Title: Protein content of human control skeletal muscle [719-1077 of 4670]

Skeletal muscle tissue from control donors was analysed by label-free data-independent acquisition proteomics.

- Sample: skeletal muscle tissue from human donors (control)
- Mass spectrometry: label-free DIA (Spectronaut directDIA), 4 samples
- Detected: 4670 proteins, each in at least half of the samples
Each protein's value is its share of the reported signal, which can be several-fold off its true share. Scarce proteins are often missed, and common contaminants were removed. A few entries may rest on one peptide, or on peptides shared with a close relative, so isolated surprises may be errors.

719. RPS19 Small ribosomal subunit protein eS19 | 71 ppm
720. NUTF2 Nuclear transport factor 2 | 71 ppm
721. SMCR8 Guanine nucleotide exchange protein SMCR8 | 70 ppm
722. RPS27 Small ribosomal subunit protein eS27 | 70 ppm
723. NME1 Nucleoside diphosphate kinase A | 70 ppm
724. USO1 General vesicular transport factor p115 | 70 ppm
725. UQCRB Cytochrome b-c1 complex subunit 7 | 70 ppm
726. ALDH6A1 Methylmalonate-semialdehyde/malonate-semialdehyde dehydrogenase [acylating], mitochondrial | 70 ppm
727. NAMPT Nicotinamide phosphoribosyltransferase | 70 ppm
728. MT-CYB Cytochrome b | 70 ppm
729. EIF3C Eukaryotic translation initiation factor 3 subunit C | 70 ppm
730. PA2G4 Proliferation-associated protein 2G4 | 69 ppm
731. PDIA6 Protein disulfide-isomerase A6 | 69 ppm
732. RPSA Small ribosomal subunit protein uS2 | 69 ppm
733. PLG Plasminogen | 69 ppm
734. CAV1 Caveolin-1 | 69 ppm
735. COL4A2 Collagen alpha-2(IV) chain | 69 ppm
736. SPTBN2 Spectrin beta chain, non-erythrocytic 2 | 69 ppm
737. PALLD Palladin | 69 ppm
738. ITIH2 Inter-alpha-trypsin inhibitor heavy chain H2 | 69 ppm
739. CD36 Platelet glycoprotein 4 | 68 ppm
740. L2HGDH L-2-hydroxyglutarate dehydrogenase, mitochondrial | 68 ppm
741. L1TD1 LINE-1 type transposase domain-containing protein 1 | 68 ppm, found in 3 of 4
742. LRRC20 Leucine-rich repeat-containing protein 20 | 68 ppm
743. NACA Nascent polypeptide-associated complex subunit alpha, muscle-specific form | 68 ppm
744. DNM1L Dynamin-1-like protein | 68 ppm
745. ATIC Bifunctional purine biosynthesis protein ATIC | 67 ppm
746. SDHC Succinate dehydrogenase cytochrome b560 subunit, mitochondrial | 67 ppm
747. ITGB1 Integrin beta-1 | 67 ppm
748. IDH3B Isocitrate dehydrogenase [NAD] subunit beta, mitochondrial | 67 ppm
749. ARL8A ADP-ribosylation factor-like protein 8A | 67 ppm
750. BLMH Bleomycin hydrolase | 67 ppm
751. CAPN2 Calpain-2 catalytic subunit | 66 ppm
752. PPIF Peptidyl-prolyl cis-trans isomerase F, mitochondrial | 66 ppm, found in 3 of 4
753. CFAP52 Cilia- and flagella-associated protein 52 | 66 ppm, found in 3 of 4
754. PPP3CA Protein phosphatase 3 catalytic subunit alpha | 66 ppm
755. STIM1 Stromal interaction molecule 1 | 66 ppm
756. PSMD1 26S proteasome non-ATPase regulatory subunit 1 | 66 ppm
757. RAB10 Ras-related protein Rab-10 | 65 ppm
758. KPNA1 Importin subunit alpha-5 | 65 ppm
759. ATP5F1D ATP synthase F(1) complex subunit delta, mitochondrial | 65 ppm
760. ISOC1 Isochorismatase domain-containing protein 1 | 65 ppm
761. CRYM Ketimine reductase mu-crystallin | 65 ppm, found in 2 of 4
762. DAG1 Dystroglycan 1 | 65 ppm
763. MYH11 Myosin-11 | 65 ppm
764. AMPD3 AMP deaminase 3 | 64 ppm
765. DNAJA2 DnaJ homolog subfamily A member 2 | 64 ppm
766. ECPAS Proteasome adapter and scaffold protein ECM29 | 64 ppm
767. NAP1L4 Nucleosome assembly protein 1-like 4 | 63 ppm
768. SLC16A3 Monocarboxylate transporter 4 | 63 ppm
769. GANAB Neutral alpha-glucosidase AB | 63 ppm
770. DPYSL2 Dihydropyrimidinase-related protein 2 | 63 ppm
771. PDLIM1 PDZ and LIM domain protein 1 | 63 ppm
772. FCGBP IgGFc-binding protein | 63 ppm
773. MSN Moesin | 63 ppm
774. ELOB Elongin-B | 63 ppm
775. CZIB CXXC motif containing zinc binding protein | 62 ppm
776. MAP2K2 Dual specificity mitogen-activated protein kinase kinase 2 | 62 ppm
777. GSTT1 Glutathione S-transferase theta-1 | 62 ppm
778. RPL23A Large ribosomal subunit protein uL23 | 62 ppm
779. PSMB2 Proteasome subunit beta type-2 | 62 ppm
780. RPS3A Small ribosomal subunit protein eS1 | 62 ppm
781. DNAJA3 DnaJ homolog subfamily A member 3, mitochondrial | 62 ppm
782. RPL17 Large ribosomal subunit protein uL22 | 62 ppm
783. SNCA Alpha-synuclein | 62 ppm
784. QARS1 Glutamine--tRNA ligase | 62 ppm
785. CIRBP Cold-inducible RNA-binding protein | 62 ppm
786. ANK3 Ankyrin-3 | 62 ppm
787. TMCO1 Calcium load-activated calcium channel | 62 ppm
788. GPS1 COP9 signalosome complex subunit 1 | 62 ppm
789. TTR Transthyretin | 62 ppm
790. ATP1A2 Sodium/potassium-transporting ATPase subunit alpha-2 | 62 ppm
791. USP5 Ubiquitin carboxyl-terminal hydrolase 5 | 61 ppm
792. C4B Complement C4-B | 61 ppm
793. CLSTN2 Calsyntenin-2 | 61 ppm, found in 2 of 4
794. DDT D-dopachrome decarboxylase | 61 ppm
795. IGKV1D-33/IGKV1-33 Immunoglobulin kappa variable 1D-33 | 60 ppm
796. IGHV3-49 Immunoglobulin heavy variable 3-49 | 60 ppm
797. ARPC4 Actin-related protein 2/3 complex subunit 4 | 60 ppm
798. ASPN Asporin | 60 ppm
799. RAB21 Ras-related protein Rab-21 | 59 ppm
800. EIF2S2 Eukaryotic translation initiation factor 2 subunit 2 | 59 ppm
801. HNRNPU Heterogeneous nuclear ribonucleoprotein U | 59 ppm
802. HNRNPA1 Heterogeneous nuclear ribonucleoprotein A1 | 59 ppm
803. UBE2V2 Ubiquitin-conjugating enzyme E2 variant 2 | 59 ppm
804. MPC2 Mitochondrial pyruvate carrier 2 | 59 ppm
805. DARS1 Aspartate--tRNA ligase, cytoplasmic | 59 ppm
806. TXLNB Beta-taxilin | 59 ppm
807. KARS1 Lysine--tRNA ligase | 59 ppm
808. LYPLA1 Acyl-protein thioesterase 1 | 59 ppm
809. RPS17 Small ribosomal subunit protein eS17 | 58 ppm
810. ACOT13 Acyl-coenzyme A thioesterase 13 | 58 ppm
811. PMP2 Myelin P2 protein | 58 ppm
812. CSRP1 Cysteine and glycine-rich protein 1 | 58 ppm
813. ANXA1 Annexin A1 | 58 ppm
814. S100A4 Protein S100-A4 | 58 ppm
815. BDH1 D-beta-hydroxybutyrate dehydrogenase, mitochondrial | 57 ppm
816. BASP1 Brain acid soluble protein 1 | 57 ppm, found in 3 of 4
817. CDH13 Cadherin-13 | 57 ppm
818. VRK1 Serine/threonine-protein kinase VRK1 | 57 ppm
819. EPB41 Protein 4.1 | 57 ppm
820. NIT2 Omega-amidase NIT2 | 57 ppm
821. HSPA4 Heat shock 70 kDa protein 4 | 57 ppm
822. PLIN4 Perilipin-4 | 57 ppm
823. MPP1 55 kDa erythrocyte membrane protein | 57 ppm
824. EML6 Echinoderm microtubule-associated protein-like 6 | 57 ppm, found in 3 of 4
825. CACYBP Calcyclin-binding protein | 57 ppm
826. RPL10A Large ribosomal subunit protein uL1 | 56 ppm
827. MCU Calcium uniporter protein, mitochondrial | 56 ppm
828. TPP2 Tripeptidyl-peptidase 2 | 56 ppm
829. TFAM Transcription factor A, mitochondrial | 56 ppm
830. PSMA2 Proteasome subunit alpha type-2 | 56 ppm
831. COX17 Cytochrome c oxidase copper chaperone | 56 ppm
832. PPP2CA Serine/threonine-protein phosphatase 2A catalytic subunit alpha isoform | 56 ppm, found in 3 of 4
833. STXBP5 Syntaxin-binding protein 5 | 56 ppm, found in 2 of 4
834. RTCA RNA 3'-terminal phosphate cyclase | 55 ppm
835. APOO MICOS complex subunit MIC26 | 55 ppm
836. EEF1D Elongation factor 1-delta | 55 ppm
837. HYDIN Hydrocephalus-inducing protein homolog | 55 ppm, found in 3 of 4
838. ADH1A Alcohol dehydrogenase 1A | 55 ppm
839. BBS9 Protein PTHB1 | 55 ppm, found in 3 of 4
840. RPL23 Large ribosomal subunit protein uL14 | 55 ppm
841. CAB39 Calcium-binding protein 39 | 54 ppm
842. MAPK9 Mitogen-activated protein kinase 9 | 54 ppm
843. NDUFS8 NADH dehydrogenase [ubiquinone] iron-sulfur protein 8, mitochondrial | 54 ppm
844. PSMD13 26S proteasome non-ATPase regulatory subunit 13 | 54 ppm
845. LYZ Lysozyme C | 54 ppm
846. H1-5 Histone H1.5 | 54 ppm, found in 3 of 4
847. CALM1/CALM2/CALM3 Calmodulin-1 | 54 ppm
848. LYVE1 Lymphatic vessel endothelial hyaluronic acid receptor 1 | 54 ppm
849. ANXA3 Annexin A3 | 54 ppm
850. CAP1 Adenylyl cyclase-associated protein 1 | 54 ppm
851. TBC1D17 TBC1 domain family member 17 | 54 ppm
852. SLC37A4 Glucose-6-phosphate exchanger SLC37A4 | 54 ppm
853. ALDH3A2 Aldehyde dehydrogenase family 3 member A2 | 54 ppm
854. OXSR1 Serine/threonine-protein kinase OSR1 | 53 ppm
855. GBE1 1,4-alpha-glucan-branching enzyme | 53 ppm
856. MYH14 Myosin-14 | 53 ppm
857. PANK4 4'-phosphopantetheine phosphatase | 53 ppm
858. SNRPD3 Small nuclear ribonucleoprotein Sm D3 | 53 ppm
859. TPSB2/TPSAB1 Tryptase beta-2 | 53 ppm
860. RNPEP Aminopeptidase B | 53 ppm
861. DDX1 ATP-dependent RNA helicase DDX1 | 52 ppm
862. IMPDH2 Inosine-5'-monophosphate dehydrogenase 2 | 52 ppm
863. PRXL2A Peroxiredoxin-like 2A | 52 ppm
864. HDGF Hepatoma-derived growth factor | 52 ppm
865. HDHD2 Haloacid dehalogenase-like hydrolase domain-containing protein 2 | 52 ppm
866. PLIN3 Perilipin-3 | 52 ppm
867. CCT7 T-complex protein 1 subunit eta | 52 ppm
868. PSMC3 26S proteasome regulatory subunit 6A | 52 ppm
869. COL18A1 Collagen alpha-1(XVIII) chain | 52 ppm
870. LTF Lactotransferrin | 52 ppm
871. EIF3D Eukaryotic translation initiation factor 3 subunit D | 52 ppm
872. RPL29 Large ribosomal subunit protein eL29 | 51 ppm
873. TLN1 Talin-1 | 51 ppm
874. DNPEP Aspartyl aminopeptidase | 51 ppm
875. ACSL3 Fatty acid CoA ligase Acsl3 | 51 ppm
876. EIF3B Eukaryotic translation initiation factor 3 subunit B | 51 ppm
877. CSE1L Exportin-2 | 51 ppm
878. MAP2K3 Dual specificity mitogen-activated protein kinase kinase 3 | 51 ppm
879. BAG3 BAG family molecular chaperone regulator 3 | 51 ppm
880. TXNRD1 Thioredoxin reductase 1, cytoplasmic | 51 ppm
881. ALDH1B1 Aldehyde dehydrogenase X, mitochondrial | 51 ppm
882. EIF2S1 Eukaryotic translation initiation factor 2 subunit 1 | 51 ppm
883. ALAD Delta-aminolevulinic acid dehydratase | 51 ppm
884. NRXN1 Neurexin-1 | 51 ppm, found in 3 of 4
885. RPL24 Large ribosomal subunit protein eL24 | 50 ppm
886. RPL11 Large ribosomal subunit protein uL5 | 50 ppm
887. RAB6A Ras-related protein Rab-6A | 50 ppm
888. MYO1C Unconventional myosin-Ic | 50 ppm
889. ACTN4 Alpha-actinin-4 | 50 ppm
890. ANXA4 Annexin A4 | 50 ppm
891. ENOPH1 Enolase-phosphatase E1 | 50 ppm
892. CACNB2 Voltage-dependent L-type calcium channel subunit beta-2 | 50 ppm
893. SOD3 Extracellular superoxide dismutase [Cu-Zn] | 50 ppm
894. RRAS Ras-related protein R-Ras | 50 ppm
895. RPL36 Large ribosomal subunit protein eL36 | 50 ppm
896. EPM2A Laforin | 49 ppm
897. FBLN1 Fibulin-1 | 49 ppm
898. CUTC Copper homeostasis protein cutC homolog | 49 ppm
899. GNPDA1 Glucosamine-6-phosphate deaminase 1 | 49 ppm
900. ACO1 Cytoplasmic aconitate hydratase | 49 ppm
901. SERPINC1 Antithrombin-III | 49 ppm
902. GGCT Gamma-glutamylcyclotransferase | 49 ppm
903. ALDH3B1 Aldehyde dehydrogenase family 3 member B1 | 49 ppm
904. TMEM143 Transmembrane protein 143 | 49 ppm
905. SNTB1 Beta-1-syntrophin | 49 ppm
906. CALD1 Caldesmon | 49 ppm
907. SLC25A20 Mitochondrial carnitine/acylcarnitine carrier protein | 49 ppm
908. H3-7 Histone H3-7 | 48 ppm
909. PPP2R2C Serine/threonine-protein phosphatase 2A 55 kDa regulatory subunit B gamma isoform | 48 ppm
910. APOB Apolipoprotein B-100 | 48 ppm
911. C1QBP Complement component 1 Q subcomponent-binding protein, mitochondrial | 48 ppm
912. CFHR1 Complement factor H-related protein 1 | 48 ppm
913. FARSB Phenylalanine--tRNA ligase beta subunit | 48 ppm
914. FAH Fumarylacetoacetase | 48 ppm
915. TACC1 Transforming acidic coiled-coil-containing protein 1 | 48 ppm
916. CPT2 Carnitine O-palmitoyltransferase 2, mitochondrial | 48 ppm
917. STOM Stomatin | 48 ppm
918. CCT2 T-complex protein 1 subunit beta | 48 ppm
919. DDX39B Spliceosome RNA helicase DDX39B | 48 ppm
920. NAPA Alpha-soluble NSF attachment protein | 48 ppm
921. COX5A Cytochrome c oxidase subunit 5A, mitochondrial | 47 ppm
922. WDR77 Methylosome protein WDR77 | 47 ppm
923. PABPC1 Polyadenylate-binding protein 1 | 47 ppm
924. NDUFA6 NADH dehydrogenase [ubiquinone] 1 alpha subcomplex subunit 6 | 47 ppm
925. SPTBN1 Spectrin beta chain, non-erythrocytic 1 | 47 ppm
926. IPO5 Importin-5 | 47 ppm
927. PPA1 Inorganic pyrophosphatase | 47 ppm
928. TMEM147 BOS complex subunit TMEM147 | 47 ppm, found in 2 of 4
929. ERI3 ERI1 exoribonuclease 3 | 47 ppm
930. IGKV2D-24/IGKV2-24 Probable non-functional immunoglobulin kappa variable 2D-24 | 47 ppm
931. HACD1 Very-long-chain (3R)-3-hydroxyacyl-CoA dehydratase 1 | 47 ppm
932. LONP1 Lon protease homolog, mitochondrial | 47 ppm
933. ASPA Aspartoacylase | 47 ppm
934. COPS2 COP9 signalosome complex subunit 2 | 46 ppm
935. GMPR GMP reductase 1 | 46 ppm
936. LAP3 Cytosol aminopeptidase | 46 ppm
937. RPS23 Small ribosomal subunit protein uS12 | 46 ppm
938. CHM Rab proteins geranylgeranyltransferase component A 1 | 46 ppm
939. MAP1LC3B2/MAP1LC3B Microtubule-associated protein 1 light chain 3 beta 2 | 46 ppm, found in 3 of 4
940. TMX4 Thioredoxin-related transmembrane protein 4 | 46 ppm
941. NRXN3 Neurexin-3 | 46 ppm
942. COX7A2 Cytochrome c oxidase subunit 7A2, mitochondrial | 46 ppm
943. DAD1 Dolichyl-diphosphooligosaccharide--protein glycosyltransferase subunit DAD1 | 46 ppm
944. GNB1 Guanine nucleotide-binding protein G(I)/G(S)/G(T) subunit beta-1 | 46 ppm
945. CPNE3 Copine-3 | 46 ppm
946. PSMD4 26S proteasome non-ATPase regulatory subunit 4 | 45 ppm
947. GNAI2 Guanine nucleotide-binding protein G(i) subunit alpha-2 | 45 ppm
948. NEK7 Serine/threonine-protein kinase Nek7 | 45 ppm
949. RAD23B UV excision repair protein RAD23 homolog B | 45 ppm
950. RARS1 Arginine--tRNA ligase, cytoplasmic | 45 ppm
951. IGHV3-15 Immunoglobulin heavy variable 3-15 | 45 ppm
952. ILK Scaffold protein ILK | 45 ppm
953. PLGRKT Plasminogen receptor (KT) | 45 ppm
954. MYOF Myoferlin | 45 ppm
955. RPL38 Large ribosomal subunit protein eL38 | 45 ppm
956. AKR1A1 Aldo-keto reductase family 1 member A1 | 45 ppm
957. NDUFB7 NADH dehydrogenase [ubiquinone] 1 beta subcomplex subunit 7 | 45 ppm
958. PLP1 Myelin proteolipid protein | 45 ppm, found in 3 of 4
959. ATP10B Phospholipid-transporting ATPase VB | 45 ppm, found in 2 of 4
960. SLMAP Sarcolemmal membrane-associated protein | 44 ppm
961. ACAD8 Isobutyryl-CoA dehydrogenase, mitochondrial | 44 ppm
962. KIF5C Kinesin heavy chain isoform 5C | 44 ppm
963. TAGLN Transgelin | 44 ppm
964. PDCD6IP Programmed cell death 6-interacting protein | 44 ppm
965. AHCYL2 Adenosylhomocysteinase 3 | 44 ppm
966. DYNC1H1 Cytoplasmic dynein 1 heavy chain 1 | 44 ppm
967. SRSF7 Serine/arginine-rich splicing factor 7 | 44 ppm
968. PNPO Pyridoxine-5'-phosphate oxidase | 44 ppm
969. TMOD1 Tropomodulin-1 | 43 ppm
970. MAP3K20 Mitogen-activated protein kinase kinase kinase 20 | 43 ppm
971. ATPAF1 ATP synthase mitochondrial F1 complex assembly factor 1 | 43 ppm
972. TMEM167A Protein kish-A | 43 ppm
973. EHD1 EH domain-containing protein 1 | 43 ppm
974. PRMT5 Protein arginine N-methyltransferase 5 | 43 ppm
975. PRKAB2 5'-AMP-activated protein kinase subunit beta-2 | 43 ppm
976. MAPK1 Mitogen-activated protein kinase 1 | 43 ppm
977. PSMD2 26S proteasome non-ATPase regulatory subunit 2 | 43 ppm
978. IDH3G Isocitrate dehydrogenase [NAD] subunit gamma, mitochondrial | 43 ppm
979. DEPTOR DEP domain-containing mTOR-interacting protein | 43 ppm
980. EPDR1 Mammalian ependymin-related protein 1 | 43 ppm
981. ACOT9 Acyl-coenzyme A thioesterase 9, mitochondrial | 43 ppm
982. CNIH4 Protein cornichon homolog 4 | 43 ppm, found in 3 of 4
983. GLUD1 Glutamate dehydrogenase 1, mitochondrial | 42 ppm
984. APIP Methylthioribulose-1-phosphate dehydratase | 42 ppm
985. GPX4 Phospholipid hydroperoxide glutathione peroxidase GPX4 | 42 ppm
986. UNC13A Protein unc-13 homolog A | 42 ppm, found in 2 of 4
987. FAM3C Protein FAM3C | 42 ppm, found in 3 of 4
988. NPLOC4 Nuclear protein localization protein 4 homolog | 42 ppm
989. TWF2 Twinfilin-2 | 42 ppm
990. PLPBP Pyridoxal phosphate homeostasis protein | 42 ppm
991. SNTB2 Beta-2-syntrophin | 42 ppm
992. BCL2L13 Bcl-2-like protein 13 | 42 ppm
993. APOE Apolipoprotein E | 42 ppm
994. ETF1 Eukaryotic peptide chain release factor subunit 1 | 42 ppm
995. C1QC Complement C1q subcomponent subunit C | 42 ppm
996. SUMO3 Small ubiquitin-related modifier 3 | 42 ppm
997. TNS1 Tensin-1 | 42 ppm
998. VPS4A Vacuolar protein sorting-associated protein 4A | 42 ppm
999. COQ5 2-methoxy-6-polyprenyl-1,4-benzoquinol methylase, mitochondrial | 42 ppm
1000. MT-ND5 NADH-ubiquinone oxidoreductase chain 5 | 41 ppm
1001. DDX5 Probable ATP-dependent RNA helicase DDX5 | 41 ppm
1002. XRCC5 X-ray repair cross-complementing protein 5 | 41 ppm
1003. LAMA1 Laminin subunit alpha-1 | 41 ppm, found in 3 of 4
1004. PLIN1 Perilipin-1 | 41 ppm
1005. LNPK Endoplasmic reticulum junction formation protein lunapark | 41 ppm
1006. PPP1R7 Protein phosphatase 1 regulatory subunit 7 | 41 ppm
1007. NUDT3 Diphosphoinositol polyphosphate phosphohydrolase 1 | 41 ppm
1008. FN3K Fructosamine-3-kinase | 41 ppm
1009. COPS4 COP9 signalosome complex subunit 4 | 41 ppm
1010. EIF3E Eukaryotic translation initiation factor 3 subunit E | 41 ppm
1011. DDX19A ATP-dependent RNA helicase DDX19A | 41 ppm
1012. ESYT1 Extended synaptotagmin-1 | 41 ppm
1013. IARS2 Isoleucine--tRNA ligase, mitochondrial | 41 ppm
1014. C9 Complement component C9 | 41 ppm
1015. AHSG Alpha-2-HS-glycoprotein | 40 ppm
1016. RPL5 Large ribosomal subunit protein uL18 | 40 ppm
1017. MAT2A S-adenosylmethionine synthase isoform type-2 | 40 ppm
1018. PSMB5 Proteasome subunit beta type-5 | 40 ppm
1019. NSF Vesicle-fusing ATPase | 40 ppm
1020. CAND1 Cullin-associated NEDD8-dissociated protein 1 | 40 ppm
1021. DNPH1 5-hydroxymethyl-dUMP N-hydrolase | 40 ppm
1022. SUCLG2 Succinate--CoA ligase [GDP-forming] subunit beta, mitochondrial | 40 ppm
1023. GCSH Glycine cleavage system H protein, mitochondrial | 40 ppm
1024. COL14A1 Collagen alpha-1(XIV) chain | 40 ppm
1025. DTNA Dystrobrevin alpha | 40 ppm
1026. UFD1 Ubiquitin recognition factor in ER-associated degradation protein 1 | 40 ppm
1027. MTAP S-methyl-5'-thioadenosine phosphorylase | 40 ppm
1028. FBN1 Fibrillin-1 | 40 ppm
1029. VARS1 Valine--tRNA ligase | 40 ppm
1030. GCLM Glutamate--cysteine ligase regulatory subunit | 40 ppm
1031. RBMX RNA-binding motif protein, X chromosome | 40 ppm
1032. IGHV3-9/IGHV3-43D Immunoglobulin heavy variable 3-9 | 40 ppm
1033. PSMC4 26S proteasome regulatory subunit 6B | 40 ppm
1034. COQ6 Ubiquinone biosynthesis monooxygenase COQ6, mitochondrial | 40 ppm
1035. PSMF1 Proteasome inhibitor PI31 subunit | 40 ppm
1036. PPME1 Protein phosphatase methylesterase 1 | 40 ppm
1037. HP1BP3 Heterochromatin protein 1-binding protein 3 | 39 ppm
1038. FAM162A Protein FAM162A | 39 ppm
1039. SDR39U1 Epimerase family protein SDR39U1 | 39 ppm
1040. RNF123 E3 ubiquitin-protein ligase RNF123 | 39 ppm
1041. PRKAA2 5'-AMP-activated protein kinase catalytic subunit alpha-2 | 39 ppm
1042. PITHD1 PITH domain-containing protein 1 | 39 ppm
1043. SETD7 Histone-lysine N-methyltransferase SETD7 | 39 ppm
1044. OTUB1 Ubiquitin thioesterase OTUB1 | 39 ppm
1045. RPL35 Large ribosomal subunit protein uL29 | 39 ppm, found in 3 of 4
1046. PAICS Bifunctional phosphoribosylaminoimidazole carboxylase/phosphoribosylaminoimidazole succinocarboxamide synthetase | 39 ppm
1047. SORBS1 Sorbin and SH3 domain-containing protein 1 | 39 ppm
1048. CAPNS1 Calpain small subunit 1 | 39 ppm
1049. PSMD6 26S proteasome non-ATPase regulatory subunit 6 | 39 ppm
1050. NAP1L1 Nucleosome assembly protein 1-like 1 | 39 ppm
1051. CNDP2 Cytosolic non-specific dipeptidase | 39 ppm
1052. SURF4 Surfeit locus protein 4 | 39 ppm
1053. PRKG1 cGMP-dependent protein kinase 1 | 39 ppm
1054. GLRX3 Glutaredoxin-3 | 38 ppm
1055. CD47 Leukocyte surface antigen CD47 | 38 ppm
1056. CNBP CCHC-type zinc finger nucleic acid binding protein | 38 ppm
1057. AKR7A2 Aflatoxin B1 aldehyde reductase member 2 | 38 ppm
1058. EIF4G1 Eukaryotic translation initiation factor 4 gamma 1 | 38 ppm
1059. ENDOG Endonuclease G, mitochondrial | 38 ppm
1060. TMED5 Transmembrane emp24 domain-containing protein 5 | 38 ppm
1061. SIRT5 NAD-dependent protein deacylase sirtuin-5, mitochondrial | 38 ppm
1062. RALA Ras-related protein Ral-A | 38 ppm
1063. TMOD3 Tropomodulin-3 | 38 ppm
1064. RPN2 Dolichyl-diphosphooligosaccharide--protein glycosyltransferase subunit 2 | 38 ppm
1065. TRADD Tumor necrosis factor receptor type 1-associated DEATH domain protein | 38 ppm, found in 3 of 4
1066. PPBP Platelet basic protein | 38 ppm
1067. LMOD1 Leiomodin-1 | 38 ppm
1068. HLA-B HLA class I histocompatibility antigen, B alpha chain | 38 ppm
1069. HMGB3 High mobility group protein B3 | 38 ppm, found in 2 of 4
1070. DENR Density-regulated protein | 38 ppm
1071. PFKFB4 6-phosphofructo-2-kinase/fructose-2,6-bisphosphatase 4 | 38 ppm
1072. GALK1 Galactokinase | 38 ppm
1073. RPL32 Large ribosomal subunit protein eL32 | 37 ppm
1074. ACOT2 Acyl-coenzyme A thioesterase 2, mitochondrial | 37 ppm
1075. XRCC6 X-ray repair cross-complementing protein 6 | 37 ppm
1076. EEF1B2 Elongation factor 1-beta | 37 ppm
1077. ACTR3 Actin-related protein 3 | 37 ppm